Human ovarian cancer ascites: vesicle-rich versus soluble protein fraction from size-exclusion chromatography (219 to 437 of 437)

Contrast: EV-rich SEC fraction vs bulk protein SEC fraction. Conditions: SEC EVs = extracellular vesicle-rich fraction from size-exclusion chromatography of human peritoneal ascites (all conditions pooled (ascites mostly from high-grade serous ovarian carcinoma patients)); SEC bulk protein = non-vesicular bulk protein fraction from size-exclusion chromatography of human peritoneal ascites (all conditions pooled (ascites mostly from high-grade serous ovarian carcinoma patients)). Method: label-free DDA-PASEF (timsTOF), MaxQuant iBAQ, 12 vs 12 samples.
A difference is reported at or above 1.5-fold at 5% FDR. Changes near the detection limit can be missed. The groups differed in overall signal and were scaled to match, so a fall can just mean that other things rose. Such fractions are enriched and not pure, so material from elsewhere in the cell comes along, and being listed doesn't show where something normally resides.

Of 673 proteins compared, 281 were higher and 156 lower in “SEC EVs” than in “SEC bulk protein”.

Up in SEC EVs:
Guanylate-binding protein 1 (GBP1) [P32455]: 13×, 3/3 agree; Tubulin beta-6 chain (TUBB6) [Q9BUF5]: 13×, 2/2 agree; Laminin subunit beta-1 (LAMB1) [P07942]: 13×, 7/8 agree; Ribosome-binding protein 1 (RRBP1) [Q9P2E9]: 13×, 4/4 agree; Protein transport protein Sec23A (SEC23A) [Q15436]: 13×, 3/3 agree; Cofilin-1 (CFL1) [P23528]: 13×, 8/8 agree; Poly(rC)-binding protein 1 (PCBP1) [Q15365]: 13×, 3/3 agree; Coatomer subunit alpha (COPA) [P53621]: 13×, 2/2 agree; Myosin regulatory light chain 12B (MYL12B/MYL12A) [O14950]: 12×, 4/4 agree; 14-3-3 protein beta/alpha (YWHAB) [P31946]: 12×, 7/7 agree; Collagen alpha-1(XVIII) chain (COL18A1) [P39060]: 12×, 4/4 agree; Basement membrane-specific heparan sulfate proteoglycan core protein (HSPG2) [P98160]: 12×, 11/12 agree; Cytosol aminopeptidase (LAP3) [P28838]: 12×, 5/5 agree; Talin-1 (TLN1) [Q9Y490]: 12×, 7/8 agree; Myoferlin (MYOF) [Q9NZM1]: 12×, 4/4 agree; Septin-9 (SEPTIN9) [Q9UHD8]: 12×, 2/2 agree; Protein ERGIC-53 (LMAN1) [P49257]: 12×, 2/2 agree; Small ribosomal subunit protein uS9 (RPS16) [P62249]: 11×, 3/3 agree; Histone H2AX (H2AX) [P16104]: 11×, 3/3 agree; Exportin-1 (XPO1) [O14980]: 11×, 2/2 agree; Laminin subunit beta-2 (LAMB2) [P55268]: 11×, 3/3 agree.
Ras-related protein Rab-5C (RAB5C) [P51148]: 11×, 4/4 agree; Cytoplasmic dynein 1 heavy chain 1 (DYNC1H1) [Q14204]: 11×, 2/2 agree; Histone H2A type 1 (H2AC11/H2AC14/H2AJ/…) [P0C0S8]: 11×, 12/12 agree; Triosephosphate isomerase (TPI1) [P60174]: 11×, 9/9 agree; Bifunctional glutamate/proline--tRNA ligase (EPRS1) [P07814]: 11×, 3/3 agree; Protein disulfide-isomerase (P4HB) [P07237]: 11×, 6/6 agree; Catenin beta-1 (CTNNB1) [P35222]: 11×, 2/2 agree; Importin subunit beta-1 (KPNB1) [Q14974]: 11×, 5/5 agree; Argininosuccinate synthase (ASS1) [P00966]: 10×, 3/3 agree; Cathepsin G (CTSG) [P08311]: 10×, 6/6 agree; Actin-related protein 3 (ACTR3) [P61158]: 10×, 5/5 agree; Large ribosomal subunit protein uL1 (RPL10A) [P62906]: 10×, 2/2 agree; Pyruvate kinase PKM (PKM) [P14618]: 10×, 12/12 agree; 14-3-3 protein theta (YWHAQ) [P27348]: 10×, 8/8 agree; CD44 antigen (CD44) [P16070]: 10×, 12/12 agree; Heat shock protein HSP 90-beta (HSP90AB1) [P08238]: 10×, 12/12 agree; Alpha-enolase (ENO1) [P06733]: 9.9×, 11/11 agree; Myristoylated alanine-rich C-kinase substrate (MARCKS) [P29966]: 9.9×, 3/3 agree; Collagen alpha-1(V) chain (COL5A1) [P20908]: 9.9×, 7/7 agree; Profilin-1 (PFN1) [P07737]: 9.8×, 3/3 agree; Filamin-B (FLNB) [O75369]: 9.7×, 4/4 agree.
Ras-related protein Rab-7a (RAB7A) [P51149]: 9.6×, 3/3 agree; Protein S100-A11 (S100A11) [P31949]: 9.5×, 8/8 agree; Laminin subunit gamma-1 (LAMC1) [P11047]: 9.4×, 11/12 agree; Peptidyl-prolyl cis-trans isomerase A (PPIA) [P62937]: 9.3×, 5/5 agree; ADP-ribosylation factor 1 (ARF1/ARF3) [P84077]: 9.2×, 8/8 agree; Elongation factor 2 (EEF2) [P13639]: 9.2×, 8/8 agree; 14-3-3 protein epsilon (YWHAE) [P62258]: 9.2×, 7/7 agree; Desmoplakin (DSP) [P15924]: 9.2×, 11/11 agree; Programmed cell death protein 6 (PDCD6) [O75340]: 9.2×, 5/5 agree; 6-phosphogluconate dehydrogenase, decarboxylating (PGD) [P52209]: 9.2×, 2/2 agree; Catenin delta-1 (CTNND1) [O60716]: 9.1×, 2/2 agree; Septin-2 (SEPTIN2) [Q15019]: 9×, 5/5 agree; Signal transducer and activator of transcription 3 (STAT3) [P40763]: 9×, 3/3 agree; Ribonuclease inhibitor (RNH1) [P13489]: 8.9×, 3/3 agree; Lysosome-associated membrane glycoprotein 2 (LAMP2) [P13473]: 8.8×, 5/5 agree; Thymidine phosphorylase (TYMP) [P19971]: 8.7×, 5/5 agree; Lactotransferrin (LTF) [P02788]: 8.7×, 6/6 agree; Calmodulin-3 (CALM3/CALM2/CALM1) [P0DP25]: 8.7×, 10/11 agree; Agrin (AGRN) [O00468]: 8.6×, 7/8 agree; Small ribosomal subunit protein uS7 (RPS5) [P46782]: 8.4×, 3/3 agree; Isocitrate dehydrogenase [NADP] cytoplasmic (IDH1) [O75874]: 8.3×, 10/10 agree.
X-ray repair cross-complementing protein 5 (XRCC5) [P13010]: 8.2×, 7/7 agree; Vinculin (VCL) [P18206]: 8.2×, 6/7 agree; Ubiquitin-like protein ISG15 (ISG15) [P05161]: 8.1×, 3/3 agree; Elongation factor 1-gamma (EEF1G) [P26641]: 8×, 3/3 agree; Thioredoxin domain-containing protein 5 (TXNDC5) [Q8NBS9]: 7.9×, 3/3 agree; Dihydropyrimidinase-related protein 3 (DPYSL3) [Q14195]: 7.9×, 4/4 agree; Septin-7 (SEPTIN7) [Q16181]: 7.8×, 3/3 agree; Filamin-A (FLNA) [P21333]: 7.8×, 10/10 agree; Protein-glutamine gamma-glutamyltransferase 2 (TGM2) [P21980]: 7.7×, 4/5 agree; Histone H2B type 1-H (H2BC9/H2BC15/H2BC4/…) [Q93079]: 7.7×, 6/6 agree; Heat shock 70 kDa protein 4 (HSPA4) [P34932]: 7.5×, 3/3 agree; Tenascin (TNC) [P24821]: 7.4×, 8/9 agree; Actin, cytoplasmic 2 (ACTG1) [P63261]: 7.4×, 12/12 agree; Endoplasmin (HSP90B1) [P14625]: 7.3×, 5/7 agree; Tubulin alpha-1B chain (TUBA1B) [P68363]: 7.2×, 11/11 agree; Tubulin beta chain (TUBB) [P07437]: 7.1×, 11/11 agree; Large ribosomal subunit protein uL14 (RPL23) [P62829]: 7.1×, 3/3 agree; 14-3-3 protein gamma (YWHAG) [P61981]: 7×, 4/4 agree; Tubulin beta-4B chain (TUBB4B) [P68371]: 6.9×, 10/10 agree; Plectin (PLEC) [Q15149]: 6.9×, 7/7 agree; Eukaryotic translation initiation factor 3 subunit M (EIF3M) [Q7L2H7]: 6.8×, 5/5 agree.
T-complex protein 1 subunit delta (CCT4) [P50991]: 6.8×, 3/3 agree; Alpha-actinin-4 (ACTN4) [O43707]: 6.7×, 10/11 agree; Ras-related protein Ral-B (RALB) [P11234]: 6.7×, 2/2 agree; Elongation factor 1-alpha 1 (EEF1A1/EEF1A1P5) [P68104]: 6.5×, 11/11 agree; Aldehyde dehydrogenase 1A1 (ALDH1A1) [P00352]: 6.4×, 5/5 agree; Ras-related protein Rab-1A (RAB1A) [P62820]: 6.4×, 6/6 agree; Guanine nucleotide-binding protein G(I)/G(S)/G(T) subunit beta-1 (GNB1) [P62873]: 6.4×, 2/2 agree; Histone H3.2 (H3C15) [Q71DI3]: 6.3×, 3/3 agree; Neutrophil defensin 3 (DEFA3/DEFA1) [P59666]: 6.2×, 9/9 agree; Nucleoside diphosphate kinase B (NME2/NME2P1) [P22392]: 6.2×, 4/4 agree; Collagen alpha-1(VI) chain (COL6A1) [P12109]: 6.2×, 9/10 agree; Mesothelin (MSLN) [Q13421]: 6×, 5/5 agree; Small ribosomal subunit protein uS13 (RPS18) [P62269]: 6×, 4/4 agree; Prenylcysteine oxidase 1 (PCYOX1) [Q9UHG3]: 5.9×, 10/10 agree; Large ribosomal subunit protein uL10 (RPLP0/RPLP0P6) [P05388]: 5.9×, 9/9 agree; Prolow-density lipoprotein receptor-related protein 1 (LRP1) [Q07954]: 5.7×, 8/8 agree; T-complex protein 1 subunit zeta (CCT6A) [P40227]: 5.7×, 6/6 agree; Myosin light polypeptide 6 (MYL6) [P60660]: 5.6×, 10/10 agree; Transgelin-2 (TAGLN2) [P37802]: 5.6×, 5/5 agree; T-complex protein 1 subunit beta (CCT2) [P78371]: 5.6×, 5/5 agree; F-actin-capping protein subunit beta (CAPZB) [P47756]: 5.5×, 4/4 agree.
Fructose-bisphosphate aldolase A (ALDOA) [P04075]: 5.5×, 10/12 agree; Large ribosomal subunit protein uL5 (RPL11) [P62913]: 5.5×, 3/3 agree; Alpha-actinin-1 (ACTN1) [P12814]: 5.4×, 7/9 agree; Glucose-6-phosphate isomerase (GPI) [P06744]: 5.4×, 7/8 agree; Heat shock 70 kDa protein 1A (HSPA1A/HSPA1B) [P0DMV8]: 5.4×, 9/9 agree; Actin-related protein 2/3 complex subunit 1B (ARPC1B) [O15143]: 5.3×, 8/9 agree; General vesicular transport factor p115 (USO1) [O60763]: 5.3×, 4/4 agree; Collagen alpha-1(XV) chain (COL15A1) [P39059]: 5.3×, 3/3 agree; Eukaryotic initiation factor 4A-I (EIF4A1) [P60842]: 5.3×, 6/6 agree; Tenascin-X (TNXB) [P22105]: 5.1×, 7/7 agree; X-ray repair cross-complementing protein 6 (XRCC6) [P12956]: 5.1×, 4/4 agree; Actin, alpha cardiac muscle 1 (ACTC1) [P68032]: 5.1×, 12/12 agree; Ras-related protein Rab-6B (RAB6B) [Q9NRW1]: 5.1×, 4/4 agree; Tubulin beta-8 chain (TUBB8/TUBB8B) [Q3ZCM7]: 5×, 5/5 agree; Adenylyl cyclase-associated protein 1 (CAP1) [Q01518]: 5×, 11/11 agree; L-lactate dehydrogenase A chain (LDHA) [P00338]: 4.9×, 11/11 agree; Inter-alpha-trypsin inhibitor heavy chain H1 (ITIH1) [P19827]: 4.9×, 11/12 agree; Nicotinamide phosphoribosyltransferase (NAMPT) [P43490]: 4.9×, 9/10 agree; Lactoylglutathione lyase (GLO1) [Q04760]: 4.7×, 3/3 agree; Heat shock protein beta-1 (HSPB1) [P04792]: 4.5×, 8/8 agree; Heterogeneous nuclear ribonucleoprotein K (HNRNPK) [P61978]: 4.5×, 5/5 agree.
Small ribosomal subunit protein uS3 (RPS3) [P23396]: 4.5×, 4/4 agree; Actin-related protein 2/3 complex subunit 4 (ARPC4) [P59998]: 4.4×, 5/5 agree; Coagulation factor V (F5) [P12259]: 4.4×, 6/8 agree; BTB/POZ domain-containing protein KCTD12 (KCTD12) [Q96CX2]: 4.4×, 6/6 agree; Dihydropyrimidinase-related protein 2 (DPYSL2) [Q16555]: 4.2×, 7/7 agree; Tripeptidyl-peptidase 1 (TPP1) [O14773]: 4.2×, 5/5 agree; T-complex protein 1 subunit epsilon (CCT5) [P48643]: 4.2×, 5/5 agree; Transforming growth factor-beta-induced protein ig-h3 (TGFBI) [Q15582]: 4.1×, 11/12 agree; Mucin-5B (MUC5B) [Q9HC84]: 4.1×, 8/9 agree; Plastin-2 (LCP1) [P13796]: 4.1×, 6/8 agree; Small ribosomal subunit protein uS10 (RPS20) [P60866]: 4×, 3/3 agree; Coatomer subunit beta' (COPB2) [P35606]: 4×, 4/4 agree; Myeloperoxidase (MPO) [P05164]: 4×, 6/6 agree; Nucleosome assembly protein 1-like 1 (NAP1L1) [P55209]: 3.9×, 5/5 agree; Glyceraldehyde-3-phosphate dehydrogenase (GAPDH) [P04406]: 3.9×, 12/12 agree; Cathelicidin antimicrobial peptide (CAMP) [P49913]: 3.7×, 11/12 agree; Proteoglycan 4 (PRG4) [Q92954]: 3.7×, 10/12 agree; Y-box-binding protein 1 (YBX1) [P67809]: 3.7×, 4/4 agree; Heat shock protein HSP 90-alpha (HSP90AA1) [P07900]: 3.7×, 12/12 agree; Lipopolysaccharide-binding protein (LBP) [P18428]: 3.6×, 11/12 agree; Heat shock cognate 71 kDa protein (HSPA8) [P11142]: 3.6×, 11/11 agree.
Phosphoglycerate mutase 1 (PGAM1) [P18669]: 3.6×, 4/4 agree; Neutrophil gelatinase-associated lipocalin (LCN2) [P80188]: 3.5×, 5/5 agree; Peroxiredoxin-6 (PRDX6) [P30041]: 3.5×, 5/5 agree; Cholesteryl ester transfer protein (CETP) [P11597]: 3.4×, 6/6 agree; Adenosylhomocysteinase (AHCY) [P23526]: 3.4×, 5/5 agree; Serine/threonine-protein phosphatase 6 regulatory ankyrin repeat subunit A (ANKRD28) [O15084]: 3.3×, 6/8 agree; Monocyte differentiation antigen CD14 (CD14) [P08571]: 3.3×, 11/12 agree; Sushi, von Willebrand factor type A, EGF and pentraxin domain-containing protein 1 (SVEP1) [Q4LDE5]: 3.3×, 8/10 agree; Coagulation factor XIII A chain (F13A1) [P00488]: 3.3×, 7/8 agree; Tryptophan--tRNA ligase, cytoplasmic (WARS1) [P23381]: 3×, 5/6 agree; Ficolin-2 (FCN2) [Q15485]: 2.9×, 8/11 agree; Matrix-remodeling-associated protein 5 (MXRA5) [Q9NR99]: 2.9×, 9/9 agree; Fibulin-1 (FBLN1) [P23142]: 2.9×, 12/12 agree; F-actin-capping protein subunit alpha-1 (CAPZA1) [P52907]: 2.8×, 5/5 agree; Inter-alpha-trypsin inhibitor heavy chain H3 (ITIH3) [Q06033]: 2.8×, 11/12 agree; Galectin-3 (LGALS3) [P17931]: 2.7×, 7/8 agree; Protein S100-A6 (S100A6) [P06703]: 2.7×, 8/10 agree; NADH-cytochrome b5 reductase 3 (CYB5R3) [P00387]: 2.6×, 5/6 agree; Transketolase (TKT) [P29401]: 2.3×, 6/7 agree; ATP-dependent 6-phosphofructokinase, platelet type (PFKP) [Q01813]: 2.3×, 7/8 agree; Inter-alpha-trypsin inhibitor heavy chain H2 (ITIH2) [P19823]: 2.1×, 9/12 agree.
Vitronectin (VTN) [P04004]: 1.9×, 11/12 agree; Fibrinogen alpha chain (FGA) [P02671]: 1.8×, 9/12 agree; Fibronectin (FN1) [P02751]: 1.7×, 9/12 agree; Apolipoprotein E (APOE) [P02649]: 1.7×, 10/12 agree.

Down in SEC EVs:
Kininogen-1 (KNG1) [P01042]: 4.5×, 12/12 agree; Proteasome subunit beta type-8 (PSMB8) [P28062]: 4.5×, 4/4 agree; Proteasome subunit alpha type-3 (PSMA3) [P25788]: 4.3×, 3/3 agree; Immunoglobulin heavy variable 3-72 (IGHV3-72) [A0A0B4J1Y9]: 4.3×, 9/9 agree; Immunoglobulin kappa constant (IGKC) [P01834]: 4.2×, 12/12 agree; Ficolin-3 (FCN3) [O75636]: 4×, 11/11 agree; Immunoglobulin heavy variable 3-30-3 (IGHV3-30-3) [P0DP02]: 4×, 11/12 agree; Immunoglobulin heavy variable 3-74 (IGHV3-74) [A0A0B4J1X5]: 3.9×, 4/4 agree; Immunoglobulin lambda-like polypeptide 1 (IGLL1) [P15814]: 3.8×, 8/8 agree; Carboxypeptidase B2 (CPB2) [Q96IY4]: 3.7×, 9/10 agree; Complement C4-B (C4B) [P0C0L5]: 3.7×, 12/12 agree; Apolipoprotein A-I (APOA1) [P02647]: 3.7×, 12/12 agree; Immunoglobulin kappa variable 2-24 (IGKV2-24/IGKV2D-24) [A0A0C4DH68]: 3.5×, 6/6 agree; Immunoglobulin lambda constant 2 (IGLC2) [P0DOY2]: 3.5×, 12/12 agree; EGF-containing fibulin-like extracellular matrix protein 1 (EFEMP1) [Q12805]: 3.5×, 10/12 agree; Haptoglobin-related protein (HPR) [P00739]: 3.4×, 12/12 agree; Complement component C8 beta chain (C8B) [P07358]: 3.4×, 12/12 agree; Complement C1r subcomponent (C1R) [P00736]: 3.4×, 11/12 agree; Immunoglobulin lambda variable 3-10 (IGLV3-10) [A0A075B6K4]: 3.4×, 4/4 agree; Complement C1s subcomponent (C1S) [P09871]: 3.2×, 10/12 agree; Cartilage oligomeric matrix protein (COMP) [P49747]: 3.2×, 5/5 agree; Beta-2-glycoprotein 1 (APOH) [P02749]: 3.2×, 10/12 agree; Complement component C6 (C6) [P13671]: 3.2×, 12/12 agree; Histidine-rich glycoprotein (HRG) [P04196]: 3.1×, 12/12 agree; Protein AMBP (AMBP) [P02760]: 3.1×, 12/12 agree; Complement component C8 alpha chain (C8A) [P07357]: 3.1×, 11/12 agree; Apolipoprotein A-II (APOA2) [P02652]: 2.9×, 11/12 agree; Immunoglobulin heavy constant alpha 2 (IGHA2) [P01877]: 2.9×, 6/7 agree.
Complement component C7 (C7) [P10643]: 2.7×, 11/12 agree; Immunoglobulin kappa variable 1-16 (IGKV1-16) [P04430]: 2.7×, 7/8 agree; Apolipoprotein A-IV (APOA4) [P06727]: 2.6×, 10/12 agree; Serum paraoxonase/arylesterase 1 (PON1) [P27169]: 2.6×, 11/12 agree; Complement C1q subcomponent subunit A (C1QA) [P02745]: 2.6×, 11/12 agree; Complement C1q subcomponent subunit B (C1QB) [P02746]: 2.6×, 10/12 agree; IGHV3OR16-9 [S4R460]: 2.4×, 9/12 agree; Apolipoprotein L1 (APOL1) [O14791]: 2.4×, 12/12 agree; Complement C1q subcomponent subunit C (C1QC) [P02747]: 2.3×, 9/12 agree; Gelsolin (GSN) [P06396]: 2.2×, 11/12 agree; Proteasome subunit beta type-2 (PSMB2) [P49721]: 2.1×, 7/7 agree; Alpha-2-antiplasmin (SERPINF2) [P08697]: 2.1×, 9/12 agree; Apolipoprotein M (APOM) [O95445]: 2.1×, 10/12 agree; Prothrombin (F2) [P00734]: 2×, 10/12 agree; Apolipoprotein D (APOD) [P05090]: 1.9×, 9/12 agree; Vitamin K-dependent protein S (PROS1) [P07225]: 1.8×, 11/12 agree; Apolipoprotein C-II (APOC2) [P02655]: 1.7×, 10/12 agree; Complement C4-A (C4A) [P0C0L4]: 1.6×, 8/11 agree; Plasminogen (PLG) [P00747]: 1.6×, 10/12 agree.